# Escherichia coli HTH-type transcriptional regulator MalT (malT) [P06993]

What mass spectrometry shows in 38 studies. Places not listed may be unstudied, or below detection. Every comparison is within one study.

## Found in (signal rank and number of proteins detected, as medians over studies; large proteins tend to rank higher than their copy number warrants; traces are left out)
* cultured cells (Escherichia coli with Escherichia virus T7): rank 630 of 2700 (1 study)
* cultured cells: rank 900 of 2000 (29 studies, middle half 720 to 1200)
* biofilm (Proteus mirabilis with Escherichia coli with Enterococcus faecalis): rank 3100 of 5700 (1 study)
* biofilm (Proteus mirabilis with Escherichia coli): rank 3000 of 5300 (1 study)

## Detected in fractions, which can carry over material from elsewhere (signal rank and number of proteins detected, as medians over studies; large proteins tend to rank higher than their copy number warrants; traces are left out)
* cultured cells, protein aggregates: rank 130 of 2400 (1 study)
* cultured cells, membrane vesicles, gradient fraction 2: rank 150 of 760 (1 study)
* cultured cells, membrane vesicles, gradient fraction 10: rank 190 of 1100 (1 study)
* cultured cells, membrane vesicles: rank 230 of 1500 (1 study)
* cultured cells, membrane vesicles, gradient fraction 11: rank 280 of 1900 (1 study)
* cultured cells, membrane vesicles, gradient fraction 8: rank 300 of 2000 (1 study)
* cultured cells, membrane vesicles, gradient fraction 7: rank 310 of 2000 (1 study)
* cultured cells, membrane vesicles, gradient fraction 6: rank 340 of 2000 (1 study)
* cultured cells, membranes: rank 350 of 2000 (1 study)
* cultured cells, membrane vesicles, gradient fraction 3: rank 340 of 1600 (1 study)
* cultured cells, membrane vesicles, gradient fraction 5: rank 390 of 2000 (1 study)
* cultured cells, insoluble fraction: rank 290 of 1100 (1 study)
* cultured cells, membrane vesicles, gradient fraction 4: rank 420 of 2000 (1 study)

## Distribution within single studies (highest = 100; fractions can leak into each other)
* fractions of cultured cells: Tris/SDS-soluble fraction 100, Tris/Triton X-100-soluble fraction 25, Tris-soluble fraction 11

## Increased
* Escherichia coli W3110 Δrha cells carrying a rhamnose-inducible expression vector, grown in LB; periplasmic hGH production (OmpA signal peptide) vs empty vector: 1.9-fold (n=3)
* Escherichia coli K-12 cells growing in LB; 90 min outgrowth vs stationary phase (0 min): 8-fold (n=2)
* Escherichia coli K-12 MG1655 cultures; 5x rnpA49 amplification vs rnpA49 parent, both at 40 C: 2.5-fold (n=2)

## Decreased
* Escherichia coli MG1655 cells grown in LB; dnaKJ deletion vs wild type: 2-fold (n=2)
* Escherichia coli MG1655 cells grown in LB; dnaKJ and lon deletion vs wild type: 2.5-fold (n=2)
* Escherichia coli K-12 cells; editing-deficient IleRS vs wild-type IleRS, both with clpB deletion and valine added: 1.6-fold (n=4)
* Escherichia coli K-12 cells; editing-deficient IleRS vs wild-type IleRS, both with clpB deletion and norvaline added: 2.1-fold (n=4)
* Escherichia coli K-12 cells; valine added vs no addition, editing-deficient IleRS with clpB deletion: 2.2-fold (n=4)
* Escherichia coli K-12 cells; norvaline added vs no addition, editing-deficient IleRS with clpB deletion: 2.4-fold (n=4); this study has 2 more such comparisons
* Escherichia coli ATCC 25922 grown to early stationary phase in Mueller-Hinton broth; nitroxoline-resistant mutant M1 vs wild type: 3.4-fold (n=4)
* Escherichia coli ATCC 25922 grown to early stationary phase in Mueller-Hinton broth; nitroxoline-resistant mutant M7 vs wild type: 4.4-fold (n=4)
* Escherichia coli K-12 MG1655 cultures; lon E240K suppressor vs rnpA49 parent, both at 30 C: 1.6-fold (n=2)
* Escherichia coli ATCC 25922 cells grown in LB to early stationary phase; corramycin (0.125x MIC) vs DMSO: 2.3-fold (n=4)
* Escherichia coli BW25113 cells grown in Mueller Hinton broth, stationary phase; tolC ybjP double deletion vs wild type, stationary phase: 1.6-fold (n=3)
* Escherichia coli K-12 MG1655 cells in late stationary phase LB culture; tsp deletion vs wild type: 1.7-fold (n=3)

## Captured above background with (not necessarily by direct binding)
* anti-FLAG pull-downs from Escherichia coli K12 lysate with TEV elution; RpoB-SPA pull-down vs untagged K12 mock pull-down: 5.7-fold (n=3, technical repeats)
* photoaffinity probe streptavidin pull-downs from Escherichia coli K-12 lysate; phosphohistidine analog probe pull-down vs methyl control probe pull-down: 2.6-fold (n=3)

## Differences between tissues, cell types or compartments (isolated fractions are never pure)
* Escherichia coli K-12 MG1655 cells grown in LB to early stationary phase; Tris/Triton X-100-soluble fraction vs Tris-soluble fraction: 3.4-fold higher (n=3)
* Escherichia coli K-12 MG1655 cells grown in LB to early stationary phase; Tris/SDS-soluble fraction vs Tris-soluble fraction: 9.2-fold higher (n=3)